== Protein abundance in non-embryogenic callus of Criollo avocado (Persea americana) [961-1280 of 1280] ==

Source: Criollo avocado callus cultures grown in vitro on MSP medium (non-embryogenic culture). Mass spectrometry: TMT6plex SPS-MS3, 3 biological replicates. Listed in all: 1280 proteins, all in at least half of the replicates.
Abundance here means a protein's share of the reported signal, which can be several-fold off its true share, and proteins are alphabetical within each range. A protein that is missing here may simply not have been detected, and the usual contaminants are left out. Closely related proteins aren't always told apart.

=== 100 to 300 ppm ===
Gene or accession,Protein name
AnLuUN003646,cell division cycle 5
AnLuUN008914,microtubule-associated proteins 65-1
AnLuUN008974,unknown protein
AnLuUN012243,thymidylate synthase 1
AnLuUN015848,RNA helicase family protein
AnLuUN018070,Tubulin binding cofactor C domain-containing protein
AnLuUN021642,AAA-type ATPase family protein
AnLuUN028663,aldehyde dehydrogenase 2C4
AnLuUN029866,
AnLuUN032950,Transducin/WD40 repeat-like superfamily protein
AnLuUN033924,"GMP synthase (glutamine-hydrolyzing), putative / glutamine amidotransferase, putative"
AnLuUN034079,glycerol-3-phosphate acyltransferase 6
AnLuUN036661,RNA binding Plectin/S10 domain-containing protein
AnLuUN038783,protein arginine methyltransferase 10
AnLuUN057506,D-isomer specific 2-hydroxyacid dehydrogenase family protein
drymUN001871,casein lytic proteinase B4
drymUN003640,Leucine-rich repeat (LRR) family protein
drymUN003661,electron carriers
drymUN004767,Protein kinase protein with tetratricopeptide repeat domain
drymUN006288,6-phosphogluconate dehydrogenase family protein
drymUN006352,lysyl-tRNA synthetase 1
drymUN006658,pyridoxin (pyrodoxamine) 5'-phosphate oxidase
drymUN006935,L-O-methylthreonine resistant 1
drymUN008319,citrate synthase 3
drymUN008425,RAN GTPase activating protein 1
drymUN009433,plastid transcriptionally active 17
drymUN010077,Eukaryotic aspartyl protease family protein
drymUN010391,uridine 5'-monophosphate synthase / UMP synthase (PYRE-F) (UMPS)
drymUN013487,isocitrate dehydrogenase 1
drymUN016592,serine carboxypeptidase-like 51
drymUN022975,Peroxidase superfamily protein
drymUN027082,copper/zinc superoxide dismutase 2
drymUN028646,ribosomal protein S6
DryUN00817,sucrose synthase 3
DryUN01243,AMP-dependent synthetase and ligase family protein
DryUN01390,phospholipid:diacylglycerol acyltransferase
DryUN03309,"Signal recognition particle, SRP54 subunit protein"
DryUN07805,NagB/RpiA/CoA transferase-like superfamily protein
DryUN08470,phosphoserine aminotransferase
DryUN10589,general regulatory factor 3
DryUN12465,replication factor C subunit 3
DryUN13113,alpha/beta-Hydrolases superfamily protein
DryUN13722,RAB GTPase homolog A1D
DryUN17475,nicotinamidase 1
DryUN25266,Mov34/MPN/PAD-1 family protein
FuEuUN003747,P-loop containing nucleoside triphosphate hydrolases superfamily protein
FuEuUN004019,Tetratricopeptide repeat (TPR)-like superfamily protein
FuEuUN005148,alpha/beta-Hydrolases superfamily protein
FuEuUN007219,unknown protein
FuEuUN007984,D-aminoacid aminotransferase-like PLP-dependent enzymes superfamily protein
FuEuUN020918,NAD(P)-binding Rossmann-fold superfamily protein
FuEuUN022958,RAB GTPASE HOMOLOG B18
FuEuUN026916,Translation initiation factor SUI1 family protein
FuEuUN030531,Translation protein SH3-like family protein
hassUN001025,ARM repeat superfamily protein
hassUN002327,putative mitochondrial RNA helicase 2
hassUN006568,tRNA synthetase beta subunit family protein
hassUN010197,"alpha-1,3-mannosyl-glycoprotein beta-1,2-N-acetylglucosaminyltransferase, putative"
hassUN012719,NAD(P)-binding Rossmann-fold superfamily protein
hassUN012729,flavanone 3-hydroxylase
hassUN016645,vacuolar protein sorting 26A
hassUN024223,Ubiquinol-cytochrome C reductase iron-sulfur subunit
hassUN034849,prefoldin 5
hassUN035882,electron transfer flavoprotein beta
hassUN036924,indole-3-acetate beta-D-glucosyltransferase
hassUN039347,NAD(P)-binding Rossmann-fold superfamily protein
hassUN041126,nascent polypeptide-associated complex subunit alpha-like protein 2
hassUN041543,RNA-binding (RRM/RBD/RNP motifs) family protein
PA10000084,cold shock domain protein 1
PA10000185_Hass,Papain family cysteine protease
PA10007087_Hass,decapping 5
PA10009660_Hass,unknown protein
PA10011340,acetyl-CoA synthetase
PA10011807,"oxidoreductases, acting on the aldehyde or oxo group of donors, NAD or NADP as acceptor"
PA10014942,Nucleotidylyl transferase superfamily protein
PA10014946_Hass,prohibitin 2
PA10016683_Hass,adaptin family protein
PA10021208_Hass,NAD(P)-binding Rossmann-fold superfamily protein
SusUN001094,Sec23/Sec24 protein transport family protein
SusUN005352,chlorsulfuron/imidazolinone resistant 1
SusUN005671,"stress-inducible protein, putative"
SusUN014014,unknown protein
SusUN016295,mercaptopyruvate sulfurtransferase 1
SusUN034783,Clathrin light chain protein
SusUN040885,early nodulin-like protein 4
TolUN001568,poly(ADP-ribose) polymerase 2
TolUN010648,Phosphoenolpyruvate carboxylase family protein
TolUN015297,COP9 signalosome 5A
TolUN022975,S-adenosyl-L-methionine-dependent methyltransferases superfamily protein
TolUN056033,translocase of the inner mitochondrial membrane 13
TolUN068057,homolog of carrot EP3-3 chitinase
UN000714_Accession01,DEK domain-containing chromatin associated protein
UN001541_Accession01,dynamin-like 3
UN00224_Drymifolia,presequence protease 1
UN016445_Accession01,"Tyrosyl-tRNA synthetase, class Ib, bacterial/mitochondrial"
UN030184_Accession01,unknown protein

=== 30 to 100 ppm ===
Gene or accession,Protein
AnLuUN000613,Protein of unknown function (DUF810)
AnLuUN001265,glutamate synthase 1
AnLuUN005932,U-box domain-containing protein
AnLuUN006873,translocon at the outer envelope membrane of chloroplasts 159
AnLuUN006950,Domain of unknown function (DUF1726)
AnLuUN008281,calcium-dependent protein kinase 33
AnLuUN008432,phosphoglucosamine mutase-related
AnLuUN008683,Sec23/Sec24 protein transport family protein
AnLuUN008985,Ribosomal protein S5/Elongation factor G/III/V family protein
AnLuUN016276,FG-GAP repeat-containing protein
AnLuUN019385,SUMO-activating enzyme 2
AnLuUN019714,ribophorin II (RPN2) family protein
AnLuUN020072,cytosolic invertase 2
AnLuUN021454,Amidohydrolase family
AnLuUN021965,HCP-like superfamily protein
AnLuUN021988,L-Aspartase-like family protein
AnLuUN022036,"cytochrome P450, family 87, subfamily A, polypeptide 6"
AnLuUN022349,proline-rich spliceosome-associated (PSP) family protein
AnLuUN023008,S-adenosyl-L-methionine-dependent methyltransferases superfamily protein
AnLuUN025677,transporter associated with antigen processing protein 2
AnLuUN026245,xylulose kinase-2
AnLuUN026316,Calcium-binding EF-hand family protein
AnLuUN027010,tubulin alpha-5
AnLuUN028863,GTP binding protein beta 1
AnLuUN029945,"cytochrome P450, family 72, subfamily A, polypeptide 15"
AnLuUN030285,"RNA 3'-terminal phosphate cyclase/enolpyruvate transferase, alpha/beta"
AnLuUN038755,unknown protein
AnLuUN039969,homolog of bacterial cytokinesis Z-ring protein FTSZ 1-1
AnLuUN040026,Transducin/WD40 repeat-like superfamily protein
AnLuUN043083,Amino acid dehydrogenase family protein
AnLuUN049521,DNAJ heat shock family protein
AnLuUN049604,Ribosomal protein S7e family protein
AnLuUN049698,Aldolase-type TIM barrel family protein
AnLuUN051148,NAD(P)-linked oxidoreductase superfamily protein
AnLuUN052918,
AnLuUN054706,60S acidic ribosomal protein family
AnLuUN063195,
AnLuUN066187,2-cysteine peroxiredoxin B
AnLuUN071674,SNF7 family protein
AnLuUN076929,GRAM domain family protein
AnLuUN093209,"Cytochrome bd ubiquinol oxidase, 14kDa subunit"
drymUN001179,pre-mRNA-processing protein 40C
drymUN001825,Guanylate-binding family protein
drymUN002219,golgin candidate 6
drymUN002662,Inorganic H pyrophosphatase family protein
drymUN004804,armadillo repeat only 1
drymUN005703,general control non-repressible 3
drymUN005952,Ku80 family protein
drymUN006579,RAB geranylgeranyl transferase alpha subunit 1
drymUN006834,general control non-repressible 4
drymUN007674,Tyrosine transaminase family protein
drymUN007994,sulfoquinovosyldiacylglycerol 1
drymUN008282,calcium-dependent protein kinase 2
drymUN008673,Apoptosis inhibitory protein 5 (API5)
drymUN009995,Plant neutral invertase family protein
drymUN010051,S-adenosyl-L-methionine-dependent methyltransferases superfamily protein
drymUN010914,tubulin beta-1 chain
drymUN011347,sugar transporter 1
drymUN013450,isopropylmalate dehydrogenase 2
drymUN014867,scramblase-related
drymUN015756,P-loop containing nucleoside triphosphate hydrolases superfamily protein
drymUN015846,chaperone protein dnaJ-related
drymUN016958,Transducin/WD40 repeat-like superfamily protein
drymUN017206,potassium channel beta subunit 1
drymUN017477,GroES-like zinc-binding alcohol dehydrogenase family protein
drymUN018955,hydroxyproline-rich glycoprotein family protein
drymUN019750,Co-chaperone GrpE family protein
drymUN021170,plastid transcriptionally active 4
drymUN023723,Peroxidase superfamily protein
drymUN026113,synaptobrevin-related protein 1
drymUN034774,unknown protein
drymUN035223,
drymUN035887,ribosomal protein large subunit 16A
DryUN01106,structural constituent of nuclear pore
DryUN01457,FUNCTIONS IN: molecular_function unknown
DryUN01679,alpha-mannosidase 3
DryUN02309,Tetratricopeptide repeat (TPR)-like superfamily protein
DryUN03655,MOS4-associated complex 3A
DryUN04770,Clathrin adaptor complexes medium subunit family protein
DryUN05629,Tetratricopeptide repeat (TPR)-like superfamily protein
DryUN06244,Citrate synthase family protein
DryUN06456,"homogentisate 1,2-dioxygenase"
DryUN06524,nonsense-mediated mRNA decay NMD3 family protein
DryUN07216,Pyridoxal phosphate (PLP)-dependent transferases superfamily protein
DryUN07928,"Oxidoreductase, zinc-binding dehydrogenase family protein"
DryUN09023,unknown protein
DryUN12028,unknown protein
DryUN12309,Glyceraldehyde-3-phosphate dehydrogenase-like family protein
DryUN12569,methionine aminopeptidase 1A
DryUN13636,NAD(P)-binding Rossmann-fold superfamily protein
DryUN16487,
DryUN18895,eukaryotic translation initiation factor 2
DryUN20181,appr-1-p processing enzyme family protein
DryUN22839,glutathione S-transferase TAU 28
DryUN28563,HSP20-like chaperones superfamily protein
DryUN30222,calmodulin 7
DryUN34626,"Protein of unknown function, DUF538"
DryUN60369,NAD(P)-binding Rossmann-fold superfamily protein
FuEuUN001849,Transducin/WD40 repeat-like superfamily protein
FuEuUN005076,PHE ammonia lyase 1
FuEuUN005937,transmembrane nine 7
FuEuUN009361,serine carboxypeptidase-like 27
FuEuUN011951,myo-inositol-1-phosphate synthase 2
FuEuUN014181,cysteine synthase 26
FuEuUN018377,dehydroascorbate reductase 1
FuEuUN018746,Formyl transferase
FuEuUN019332,Ras-related small GTP-binding family protein
FuEuUN021182,Calcium-dependent phosphotriesterase superfamily protein
FuEuUN021897,acireductone dioxygenase 1
FuEuUN021914,pyrophosphorylase 6
FuEuUN022658,N-terminal nucleophile aminohydrolases (Ntn hydrolases) superfamily protein
FuEuUN023012,adenosine monophosphate kinase
FuEuUN023689,Inositol monophosphatase family protein
FuEuUN024519,YbaK/aminoacyl-tRNA synthetase-associated domain
FuEuUN027932,Pathogenesis-related thaumatin superfamily protein
FuEuUN031958,HIS triad family protein 3
FuEuUN050865,actin 3
hassUN000250,K+ efflux antiporter 2
hassUN000486,embryo defective 3012
hassUN001247,pre-mRNA splicing factor-related
hassUN002653,RNA-binding KH domain-containing protein
hassUN004270,P-loop containing nucleoside triphosphate hydrolases superfamily protein
hassUN006706,vacuolar protein sorting 45
hassUN007084,NADH dehydrogenase subunit 7
hassUN007396,vacuolar ATP synthase subunit A
hassUN007692,Glycosyl hydrolases family 32 protein
hassUN008656,long-chain base1
hassUN009030,PDI-like 1-4
hassUN012016,Ribosomal protein S5 family protein
hassUN013102,Ribophorin I
hassUN014085,Zinc finger protein 622
hassUN014234,cinnamate-4-hydroxylase
hassUN016354,glycosyl hydrolase family 81 protein
hassUN018800,GDSL-like Lipase/Acylhydrolase superfamily protein
hassUN023136,YbaK/aminoacyl-tRNA synthetase-associated domain
hassUN023342,alpha-galactosidase 1
hassUN028236,LisH and RanBPM domains containing protein
hassUN035389,2-oxoglutarate (2OG) and Fe(II)-dependent oxygenase superfamily protein
hassUN038281,Adenine nucleotide alpha hydrolases-like superfamily protein
hassUN047779,
hassUN061571,alpha-1 tubulin
P25858,"Glyceraldehyde-3-phosphate dehydrogenase GAPC1, cytosolic"
PA10001374_Hass,"ATPase, F1 complex, delta/epsilon subunit"
PA10003229_Hass,UDP-Glycosyltransferase superfamily protein
PA10003761_Hass,Chalcone-flavanone isomerase family protein
PA10003958_Hass,Leucine-rich repeat (LRR) family protein
PA10004104_Hass,VIRE2-interacting protein 1
PA10006005_Hass,myristoyl-CoA:protein N-myristoyltransferase
PA10006348,"U2 snRNP auxilliary factor, large subunit, splicing factor"
PA10010563,S-adenosyl-L-methionine-dependent methyltransferases superfamily protein
PA10013463_Hass,6-phosphogluconolactonase 1
PA10017130_Hass,Leucine-rich repeat protein kinase family protein
PA10022080,FAD/NAD(P)-binding oxidoreductase family protein
PA10024310_Hass,purine biosynthesis 4
PA10024816,Argonaute family protein
PA10028573,FUNCTIONS IN: molecular_function unknown
PA10029400,pentatricopeptide repeat 336
PA10039759_Hass,Trypsin family protein with PDZ domain
PA10048435,Plant stearoyl-acyl-carrier-protein desaturase family protein
SusUN006262,O-Glycosyl hydrolases family 17 protein
SusUN018556,ascorbate peroxidase 3
SusUN019977,adenylate kinase 1
SusUN020751,peptidyl-prolyl cis-trans isomerase / cyclophilin-40 (CYP40) / rotamase
SusUN049930,
SusUN123854,importin alpha isoform 2
TolUN006789,Dihydroxyacetone kinase
TolUN006973,Ribonuclease E inhibitor RraA/Dimethylmenaquinone methyltransferase
TolUN008353,glucose-6-phosphate dehydrogenase 6
TolUN013282,isocitrate dehydrogenase V
TolUN018929,GTP-binding protein-related
TolUN024312,Double Clp-N motif protein
TolUN075598,small ubiquitin-like modifier 2
TolUN143756,glyceraldehyde-3-phosphate dehydrogenase of plastid 2
UN001788_Accession02,ENTH/VHS family protein
UN002547_Accession01,alpha-L-arabinofuranosidase 1
UN003689_Accession01,allene oxide synthase
UN003902_Accession01,Minichromosome maintenance (MCM2/3/5) family protein
UN00617_Drymifolia,Class II aaRS and biotin synthetases superfamily protein
UN00682_Drymifolia,VPS35 homolog B
UN008309_Accession01,NAD(P)-binding Rossmann-fold superfamily protein
UN009114_Accession01,unknown protein
UN012562_Accession02,actin-related protein 4
UN01682_Drymifolia,evolutionarily conserved C-terminal region 8
UN019083_Accession01,Ras-related small GTP-binding family protein
UN019467_Accession02,NAD(P)-binding Rossmann-fold superfamily protein
UN02153_Drymifolia,DEA(D/H)-box RNA helicase family protein
UN04842_Drymifolia,polypyrimidine tract-binding protein 3
UN16746_Drymifolia,RAB GTPase homolog A2C
UN29726_Drymifolia,RmlC-like cupins superfamily protein

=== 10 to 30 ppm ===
Id,Name
AnLuUN005736,villin 4
AnLuUN017281,seed imbibition 2
AnLuUN023924,cyclophilin 59
AnLuUN034507,methylesterase PCR A
AnLuUN041192,NAD(P)-binding Rossmann-fold superfamily protein
AnLuUN057176,Cytochrome C1 family
AnLuUN081710,Transport protein particle (TRAPP) component
AnLuUN103515,
drymUN007597,NAD-dependent malic enzyme 1
drymUN007817,lipoamide dehydrogenase 1
drymUN009098,"U2 snRNP auxilliary factor, large subunit, splicing factor"
drymUN026475,"Dihydrolipoamide acetyltransferase, long form protein"
drymUN026491,Xyloglucan endotransglucosylase/hydrolase family protein
DryUN01998,BED zinc finger
DryUN33954,"beta-1,3-glucanase 1"
DryUN49652,"CAP (Cysteine-rich secretory proteins, Antigen 5, and Pathogenesis-related 1 protein) superfamily protein"
FuEuUN013178,ATP-dependent caseinolytic (Clp) protease/crotonase family protein
FuEuUN015523,RNA-binding (RRM/RBD/RNP motifs) family protein
hassUN005288,NAD(P)-binding Rossmann-fold superfamily protein
hassUN007379,TCP-1/cpn60 chaperonin family protein
hassUN013575,alpha/beta-Hydrolases superfamily protein
hassUN020136,Thiamin diphosphate-binding fold (THDP-binding) superfamily protein
hassUN021443,voltage dependent anion channel 1
hassUN024628,Nitrilase/cyanide hydratase and apolipoprotein N-acyltransferase family protein
PA10004724_Hass,eukaryotic translation initiation factor 2 beta subunit
PA10021715,anthranilate synthase 2
SusUN010806,lysophosphatidyl acyltransferase 2
SusUN010807,GTP binding Elongation factor Tu family protein
SusUN022047,"Cytokine-induced anti-apoptosis inhibitor 1, Fe-S biogenesis"
TolUN005353,pescadillo-related
TolUN012568,actin 7
UN004963_Accession01,"Cysteinyl-tRNA synthetase, class Ia family protein"
UN012811_Accession01,RNA-binding (RRM/RBD/RNP motifs) family protein

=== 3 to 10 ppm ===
Id,Name
UN006402_Accession02,UDP-glucosyl transferase 85A2
UN05006_Drymifolia,serine transhydroxymethyltransferase 1